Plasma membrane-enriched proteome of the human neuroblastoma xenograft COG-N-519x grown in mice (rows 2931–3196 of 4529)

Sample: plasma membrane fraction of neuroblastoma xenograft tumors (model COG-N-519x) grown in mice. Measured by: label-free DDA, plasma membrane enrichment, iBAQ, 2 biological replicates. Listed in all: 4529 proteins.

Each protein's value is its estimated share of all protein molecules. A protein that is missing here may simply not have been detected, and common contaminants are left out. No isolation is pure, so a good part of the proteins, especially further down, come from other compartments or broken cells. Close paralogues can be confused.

2931. PAPSS1, Bifunctional 3'-phosphoadenosine 5'-phosphosulfate synthase 1  10 ppm, found in 1 of 2
2932. EI24, Etoposide-induced protein 2.4 homolog  10 ppm, found in 1 of 2
2933. PM20D2, Xaa-Arg dipeptidase  10 ppm
2934. MRPL46, Large ribosomal subunit protein mL46  10 ppm
2935. AKR7A2/AKR7L, Aflatoxin B1 aldehyde reductase member 2  10 ppm
2936. TPM2, Tropomyosin beta chain  10 ppm, found in 1 of 2
2937. LMBR1, Limb region 1 protein homolog  10 ppm
2938. MVB12B, Multivesicular body subunit 12B  10 ppm
2939. PARP16, Protein mono-ADP-ribosyltransferase PARP16  10 ppm
2940. LRRC8C, Volume-regulated anion channel subunit LRRC8C  10 ppm
2941. POGLUT3, Protein O-glucosyltransferase 3  10 ppm
2942. DAP3, Small ribosomal subunit protein mS29  10 ppm
2943. KATNB1, Katanin p80 WD40 repeat-containing subunit B1  10 ppm
2944. ACTR10, Actin-related protein 10  10 ppm
2945. ASXL3, Putative Polycomb group protein ASXL3  10 ppm
2946. NUDCD1, NudC domain-containing protein 1  10 ppm
2947. TMEM68, DGAT1/2-independent enzyme synthesizing storage lipids  10 ppm, found in 1 of 2
2948. GFM1, Elongation factor G, mitochondrial  10 ppm
2949. DLGAP4, Disks large-associated protein 4  10 ppm
2950. VPS26C, Vacuolar protein sorting-associated protein 26C  10 ppm
2951. TOR2A, Torsin-2A  10 ppm
2952. POLE4, DNA polymerase epsilon subunit 4  10 ppm
2953. PDCL, Phosducin-like protein  10 ppm
2954. NMT1, Glycylpeptide N-tetradecanoyltransferase 1  10 ppm
2955. TMEM214, Transmembrane protein 214  10 ppm
2956. EPS15, Epidermal growth factor receptor substrate 15  10 ppm
2957. LRCH2, Leucine-rich repeat and calponin homology domain-containing protein 2  10 ppm
2958. CMTM3, CKLF-like MARVEL transmembrane domain-containing protein 3  10 ppm, found in 1 of 2
2959. NECAP1, Adaptin ear-binding coat-associated protein 1  10 ppm
2960. PGAP1, GPI inositol-deacylase  10 ppm
2961. ECHDC1, Ethylmalonyl-CoA decarboxylase  10 ppm
2962. METAP1, Methionine aminopeptidase 1  10 ppm
2963. SLC39A11, Zinc transporter ZIP11  10 ppm
2964. FLNC, Filamin-C  10 ppm
2965. PWP2, Periodic tryptophan protein 2 homolog  10 ppm
2966. TBC1D23, TBC1 domain family member 23  10 ppm
2967. NCBP2, Nuclear cap-binding protein subunit 2  10 ppm, found in 1 of 2
2968. SEC24D, Protein transport protein Sec24D  10 ppm
2969. DOC2A, Double C2-like domain-containing protein alpha  9.9 ppm
2970. GOLGA5, Golgin subfamily A member 5  9.9 ppm
2971. STRN3, Striatin-3  9.9 ppm
2972. RTN4RL2, Reticulon-4 receptor-like 2  9.9 ppm
2973. ICMT, Protein-S-isoprenylcysteine O-methyltransferase  9.9 ppm
2974. SIRT5, NAD-dependent protein deacylase sirtuin-5, mitochondrial  9.9 ppm
2975. EFR3B, Protein EFR3 homolog B  9.8 ppm
2976. MCC, Colorectal mutant cancer protein  9.8 ppm
2977. ARFGAP1, ADP-ribosylation factor GTPase-activating protein 1  9.8 ppm
2978. DMTN, Dematin  9.8 ppm
2979. ARHGAP36, Rho GTPase-activating protein 36  9.8 ppm
2980. CCER2, Coiled-coil domain-containing glutamate-rich protein 2  9.8 ppm
2981. PSEN2, Presenilin-2  9.8 ppm
2982. HARS1, Histidine--tRNA ligase, cytoplasmic  9.7 ppm
2983. TMED8, Protein TMED8  9.7 ppm, found in 1 of 2
2984. ZC3H15, Zinc finger CCCH domain-containing protein 15  9.7 ppm
2985. MAGT1, Dolichyl-diphosphooligosaccharide--protein glycosyltransferase subunit MAGT1  9.7 ppm, found in 1 of 2
2986. ZDHHC6, Palmitoyltransferase ZDHHC6  9.7 ppm
2987. CCDC6, Coiled-coil domain-containing protein 6  9.7 ppm, found in 1 of 2
2988. TTC17, Tetratricopeptide repeat protein 17  9.7 ppm
2989. SLIT1, Slit homolog 1 protein  9.7 ppm
2990. IRF2BP2, Interferon regulatory factor 2-binding protein 2  9.6 ppm
2991. RSU1, Ras suppressor protein 1  9.6 ppm, found in 1 of 2
2992. XPO6, Exportin-6  9.6 ppm
2993. ASPHD1, Aspartate beta-hydroxylase domain-containing protein 1  9.6 ppm
2994. PDLIM3, PDZ and LIM domain protein 3  9.6 ppm
2995. HVCN1, Voltage-gated hydrogen channel 1  9.6 ppm
2996. ACVR1B, Activin receptor type-1B  9.6 ppm
2997. MECP2, Methyl-CpG-binding protein 2  9.6 ppm
2998. SLC11A2, Natural resistance-associated macrophage protein 2  9.5 ppm
2999. ITGA1, Integrin alpha-1  9.5 ppm
3000. SMNDC1, Survival of motor neuron-related-splicing factor 30  9.5 ppm
3001. RNF149, E3 ubiquitin-protein ligase RNF149  9.5 ppm
3002. EYA3, Protein phosphatase EYA3  9.5 ppm
3003. PLXND1, Plexin-D1  9.5 ppm
3004. SLC29A4, Equilibrative nucleoside transporter 4  9.5 ppm
3005. SYVN1, E3 ubiquitin-protein ligase synoviolin  9.4 ppm
3006. ENPP2, Autotaxin  9.4 ppm
3007. ALDH9A1, 4-trimethylaminobutyraldehyde dehydrogenase  9.4 ppm
3008. VCL, Vinculin  9.4 ppm
3009. PRPF6, Pre-mRNA-processing factor 6  9.4 ppm
3010. IDI1, Isopentenyl-diphosphate Delta-isomerase 1  9.4 ppm
3011. RTL8A/RTL8B/RTL8C, Retrotransposon Gag-like protein 8A  9.4 ppm, found in 1 of 2
3012. C1orf198, Uncharacterized protein C1orf198  9.4 ppm, found in 1 of 2
3013. MAPT, Microtubule-associated protein tau  9.4 ppm
3014. SLC35A1, CMP-sialic acid transporter  9.4 ppm
3015. AGTPBP1, Cytosolic carboxypeptidase 1  9.4 ppm
3016. POMT2, Protein O-mannosyl-transferase 2  9.3 ppm
3017. NUDCD2, NudC domain-containing protein 2  9.3 ppm, found in 1 of 2
3018. QARS1, Glutamine--tRNA ligase  9.3 ppm
3019. SLC2A8, Solute carrier family 2, facilitated glucose transporter member 8  9.3 ppm
3020. MTA2, Metastasis-associated protein MTA2  9.3 ppm
3021. CLN3, Battenin  9.3 ppm
3022. EXT2, Exostosin-2  9.3 ppm
3023. FNTB, Protein farnesyltransferase subunit beta  9.3 ppm
3024. ADGRB3, Adhesion G protein-coupled receptor B3  9.3 ppm
3025. RABGEF1, Rab5 GDP/GTP exchange factor  9.3 ppm
3026. COG4, Conserved oligomeric Golgi complex subunit 4  9.3 ppm
3027. CARS1, Cysteine--tRNA ligase, cytoplasmic  9.3 ppm
3028. DNAJB12, DnaJ homolog subfamily B member 12  9.3 ppm
3029. MSH6, DNA mismatch repair protein Msh6  9.3 ppm
3030. TMOD3, Tropomodulin-3  9.3 ppm
3031. NUDT3, Diphosphoinositol polyphosphate phosphohydrolase 1  9.3 ppm
3032. B9D2, B9 domain-containing protein 2  9.2 ppm, found in 1 of 2
3033. MMP14, Matrix metalloproteinase-14  9.2 ppm
3034. ATP2A1, Sarcoplasmic/endoplasmic reticulum calcium ATPase 1  9.2 ppm, found in 1 of 2
3035. PNPLA6, Patatin-like phospholipase domain-containing protein 6  9.2 ppm
3036. NAT10, RNA cytidine acetyltransferase  9.2 ppm
3037. POMK, Protein O-mannose kinase  9.2 ppm
3038. NIBAN2, Protein Niban 2  9.2 ppm
3039. SAP18, Histone deacetylase complex subunit SAP18  9.2 ppm
3040. CHST12, Carbohydrate sulfotransferase 12  9.1 ppm, found in 1 of 2
3041. RBM42, RNA-binding protein 42  9.1 ppm
3042. AGFG1, Arf-GAP domain and FG repeat-containing protein 1  9.1 ppm
3043. DBI, Acyl-CoA-binding protein  9.1 ppm, found in 1 of 2
3044. EXOSC5, Exosome complex component RRP46  9.1 ppm, found in 1 of 2
3045. GEMIN5, Gem-associated protein 5  9.1 ppm
3046. STK38, Serine/threonine-protein kinase 38  9.1 ppm
3047. CPSF7, Cleavage and polyadenylation specificity factor subunit 7  9.1 ppm
3048. TMEM120A, Transmembrane protein 120A  9.1 ppm, found in 1 of 2
3049. ITGB5, Integrin beta-5  9.1 ppm
3050. MDN1, Midasin  9.1 ppm
3051. DDI2, Protein DDI1 homolog 2  9 ppm
3052. SLC7A14, Solute carrier family 7 member 14  9 ppm
3053. CFB, Complement factor B  9 ppm
3054. TMEM98, Transmembrane protein 98  9 ppm, found in 1 of 2
3055. TCERG1, Transcription elongation regulator 1  9 ppm
3056. GSTK1, Glutathione S-transferase kappa 1  9 ppm, found in 1 of 2
3057. ABCB10, ATP-binding cassette sub-family B member 10, mitochondrial  9 ppm
3058. RAD21, Double-strand-break repair protein rad21 homolog  9 ppm
3059. DCTN5, Dynactin subunit 5  9 ppm, found in 1 of 2
3060. YIPF1, Protein YIPF1  9 ppm, found in 1 of 2
3061. CSTF2, Cleavage stimulation factor subunit 2  8.9 ppm
3062. CCDC124, Coiled-coil domain-containing protein 124  8.9 ppm
3063. SH3GLB1, Endophilin-B1  8.9 ppm
3064. FBXO17, F-box only protein 17  8.9 ppm
3065. DPH5, Diphthine methyl ester synthase  8.9 ppm
3066. RPAP3, RNA polymerase II-associated protein 3  8.8 ppm
3067. MRPS27, Small ribosomal subunit protein mS27  8.8 ppm
3068. TRMT10C, tRNA methyltransferase 10 homolog C  8.8 ppm
3069. LARGE1, Xylosyl- and glucuronyltransferase LARGE1  8.8 ppm, found in 1 of 2
3070. STIM1, Stromal interaction molecule 1  8.8 ppm
3071. TUBGCP4, Gamma-tubulin complex component 4  8.8 ppm
3072. OAT, Ornithine aminotransferase, mitochondrial  8.8 ppm
3073. GTPBP10, GTP-binding protein 10  8.8 ppm
3074. THBS1, Thrombospondin-1  8.8 ppm
3075. KIF26B, Kinesin-like protein KIF26B  8.7 ppm
3076. PTPN23, Tyrosine-protein phosphatase non-receptor type 23  8.7 ppm
3077. UBFD1, Ubiquitin domain-containing protein UBFD1  8.7 ppm
3078. CCDC22, Coiled-coil domain-containing protein 22  8.7 ppm
3079. LAS1L, Ribosomal biogenesis protein LAS1L  8.7 ppm
3080. APEH, Acylamino-acid-releasing enzyme  8.7 ppm
3081. VPS13A, Intermembrane lipid transfer protein VPS13A  8.7 ppm
3082. RIOK1, Serine/threonine-protein kinase RIO1  8.7 ppm
3083. TMEM168, Transmembrane protein 168  8.7 ppm
3084. DERA, Deoxyribose-phosphate aldolase  8.7 ppm
3085. BROX, BRO1 domain-containing protein BROX  8.7 ppm, found in 1 of 2
3086. ST3GAL4, CMP-N-acetylneuraminate-beta-galactosamide-alpha-2,3-sialyltransferase 4  8.7 ppm
3087. CMTR1, Cap-specific mRNA (nucleoside-2'-O-)-methyltransferase 1  8.6 ppm
3088. TRIM29, Tripartite motif-containing protein 29  8.6 ppm
3089. XK, Endoplasmic reticulum membrane adapter protein XK  8.6 ppm, found in 1 of 2
3090. SEC24B, Protein transport protein Sec24B  8.6 ppm
3091. PPIL3, Peptidyl-prolyl cis-trans isomerase-like 3  8.6 ppm
3092. ARL13B, ADP-ribosylation factor-like protein 13B  8.6 ppm
3093. CXCR4, C-X-C chemokine receptor type 4  8.6 ppm
3094. ARL15, ADP-ribosylation factor-like protein 15  8.6 ppm, found in 1 of 2
3095. RGMB, Repulsive guidance molecule B  8.6 ppm
3096. MAP7D2, MAP7 domain-containing protein 2  8.6 ppm
3097. MTFR1L, Mitochondrial fission regulator 1-like  8.6 ppm
3098. POLR3D, DNA-directed RNA polymerase III subunit RPC4  8.6 ppm
3099. KEAP1, Kelch-like ECH-associated protein 1  8.6 ppm
3100. WDR3, WD repeat-containing protein 3  8.6 ppm
3101. ARFIP2, Arfaptin-2  8.5 ppm
3102. TMEM59L, Transmembrane protein 59-like  8.5 ppm, found in 1 of 2
3103. TPRG1L, Tumor protein p63-regulated gene 1-like protein  8.5 ppm, found in 1 of 2
3104. SCFD2, Sec1 family domain-containing protein 2  8.5 ppm
3105. MRPL19, Large ribosomal subunit protein bL19m  8.5 ppm, found in 1 of 2
3106. WASF1, Actin-binding protein WASF1  8.5 ppm
3107. EFHD2, EF-hand domain-containing protein D2  8.5 ppm
3108. GNL1, Guanine nucleotide-binding protein-like 1  8.5 ppm
3109. METTL9, Protein-L-histidine N-pros-methyltransferase  8.5 ppm, found in 1 of 2
3110. NELFA, Negative elongation factor A  8.4 ppm
3111. TSC22D4, TSC22 domain family protein 4  8.4 ppm
3112. PITPNC1, Cytoplasmic phosphatidylinositol transfer protein 1  8.4 ppm
3113. TBL3, Transducin beta-like protein 3  8.4 ppm
3114. TYMS, Thymidylate synthase  8.4 ppm
3115. ZMIZ1, Zinc finger MIZ domain-containing protein 1  8.4 ppm
3116. ITPR1, Inositol 1,4,5-trisphosphate-gated calcium channel ITPR1  8.4 ppm
3117. GLT8D1, Glycosyltransferase 8 domain-containing protein 1  8.4 ppm
3118. NDST1, Bifunctional heparan sulfate N-deacetylase/N-sulfotransferase 1  8.4 ppm
3119. METTL13, eEF1A lysine and N-terminal methyltransferase  8.4 ppm
3120. LARP1, La-related protein 1  8.4 ppm
3121. THSD7A, Thrombospondin type-1 domain-containing protein 7A  8.4 ppm
3122. SEC61A2, Protein transport protein Sec61 subunit alpha isoform 2  8.4 ppm
3123. SLC25A33, Solute carrier family 25 member 33  8.3 ppm
3124. UGP2, UTP--glucose-1-phosphate uridylyltransferase  8.3 ppm
3125. WDR18, WD repeat-containing protein 18  8.3 ppm
3126. BMERB1, bMERB domain-containing protein 1  8.3 ppm, found in 1 of 2
3127. DCTD, Deoxycytidylate deaminase  8.3 ppm
3128. GTPBP4, GTP-binding protein 4  8.3 ppm
3129. TMCC3, Transmembrane and coiled-coil domain protein 3  8.3 ppm
3130. FGF19, Fibroblast growth factor 19  8.3 ppm, found in 1 of 2
3131. LRFN3, Leucine-rich repeat and fibronectin type-III domain-containing protein 3  8.3 ppm
3132. GALK1, Galactokinase  8.3 ppm
3133. SLC9A7, Sodium/hydrogen exchanger 7  8.3 ppm
3134. PLEC, Plectin  8.3 ppm
3135. CLSTN3, Calsyntenin-3  8.3 ppm
3136. COG3, Conserved oligomeric Golgi complex subunit 3  8.3 ppm
3137. HP1BP3, Heterochromatin protein 1-binding protein 3  8.3 ppm
3138. STXBP5, Syntaxin-binding protein 5  8.3 ppm
3139. PEX5, Peroxisomal targeting signal 1 receptor  8.3 ppm
3140. ENSA, Alpha-endosulfine  8.3 ppm
3141. BZW1, eIF5-mimic protein 2  8.2 ppm
3142. IRGQ, Immunity-related GTPase family Q protein  8.2 ppm
3143. CMAS, N-acylneuraminate cytidylyltransferase  8.2 ppm
3144. TBC1D13, TBC1 domain family member 13  8.2 ppm
3145. TCEA1, Transcription elongation factor A protein 1  8.2 ppm
3146. TMCC1, Transmembrane and coiled-coil domains protein 1  8.2 ppm
3147. GGA1, ADP-ribosylation factor-binding protein GGA1  8.2 ppm
3148. SDC1, Syndecan-1  8.2 ppm, found in 1 of 2
3149. NT5DC2, 5'-nucleotidase domain-containing protein 2  8.1 ppm
3150. HPCAL1, Hippocalcin-like protein 1  8.1 ppm, found in 1 of 2
3151. CLSTN1, Calsyntenin-1  8.1 ppm
3152. NCEH1, Neutral cholesterol ester hydrolase 1  8.1 ppm
3153. LPL, Lipoprotein lipase  8.1 ppm
3154. DHRS7B, Dehydrogenase/reductase SDR family member 7B  8.1 ppm, found in 1 of 2
3155. ME2, NAD-dependent malic enzyme, mitochondrial  8.1 ppm
3156. GGA2, ADP-ribosylation factor-binding protein GGA2  8.1 ppm, found in 1 of 2
3157. CSK, Tyrosine-protein kinase CSK  8.1 ppm
3158. HSPBP1, Hsp70-binding protein 1  8 ppm
3159. ACTR3B, Actin-related protein 3B  8 ppm, found in 1 of 2
3160. UBXN6, UBX domain-containing protein 6  8 ppm, found in 1 of 2
3161. ASS1, Argininosuccinate synthase  8 ppm
3162. COMMD1, COMM domain-containing protein 1  8 ppm
3163. TMEM126B, Complex I assembly factor TMEM126B, mitochondrial  8 ppm, found in 1 of 2
3164. IPO8, Importin-8  8 ppm
3165. P2RX4, P2X purinoceptor 4  8 ppm
3166. TTC9B, Tetratricopeptide repeat protein 9B  8 ppm, found in 1 of 2
3167. PRKX, cAMP-dependent protein kinase catalytic subunit PRKX  7.9 ppm, found in 1 of 2
3168. POLA1, DNA polymerase alpha catalytic subunit  7.9 ppm
3169. FAM171A1, Protein FAM171A1  7.9 ppm
3170. ACBD6, Acyl-CoA-binding domain-containing protein 6  7.9 ppm
3171. EXTL3, Exostosin-like 3  7.9 ppm
3172. TTC39C, Tetratricopeptide repeat protein 39C  7.9 ppm
3173. SDAD1, Protein SDA1 homolog  7.9 ppm
3174. GAB2, GRB2-associated-binding protein 2  7.9 ppm
3175. ZDHHC18, Palmitoyltransferase ZDHHC18  7.9 ppm
3176. SLC26A2, Sulfate transporter  7.9 ppm
3177. RBBP5, Retinoblastoma-binding protein 5  7.9 ppm, found in 1 of 2
3178. FLAD1, FAD synthase  7.8 ppm
3179. TLE3, Transducin-like enhancer protein 3  7.8 ppm
3180. PAAF1, Proteasomal ATPase-associated factor 1  7.8 ppm, found in 1 of 2
3181. COQ5, 2-methoxy-6-polyprenyl-1,4-benzoquinol methylase, mitochondrial  7.8 ppm
3182. PRPF40A, Pre-mRNA-processing factor 40 homolog A  7.8 ppm
3183. TUBA4A, Tubulin alpha-4A chain  7.8 ppm
3184. ALG6, Dolichyl pyrophosphate Man9GlcNAc2 alpha-1,3-glucosyltransferase  7.8 ppm, found in 1 of 2
3185. RPS6KA6, Ribosomal protein S6 kinase alpha-6  7.8 ppm
3186. EIF2B2, Translation initiation factor eIF2B subunit beta  7.8 ppm
3187. GTF3C2, General transcription factor 3C polypeptide 2  7.8 ppm
3188. SLC25A46, Mitochondrial outer membrane protein SLC25A46  7.8 ppm
3189. PCID2, PCI domain-containing protein 2  7.8 ppm
3190. MYO19, Unconventional myosin-XIX  7.8 ppm
3191. PEX16, Peroxisomal membrane protein PEX16  7.8 ppm
3192. GALNT7, N-acetylgalactosaminyltransferase 7  7.7 ppm
3193. COG5, Conserved oligomeric Golgi complex subunit 5  7.7 ppm
3194. U2SURP, U2 snRNP-associated SURP motif-containing protein  7.7 ppm
3195. MCAT, Malonyl-CoA-acyl carrier protein transacylase, mitochondrial  7.7 ppm, found in 1 of 2
3196. MIEN1, Migration and invasion enhancer 1  7.7 ppm, found in 1 of 2